## GM3 18:1

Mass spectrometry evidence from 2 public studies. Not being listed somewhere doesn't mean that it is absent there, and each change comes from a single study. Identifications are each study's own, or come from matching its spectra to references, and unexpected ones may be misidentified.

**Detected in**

• skeletal muscle (Mus musculus)  1 study
• entorhinal cortex (Mus musculus)  1 study
• primary visual cortex (Mus musculus)  1 study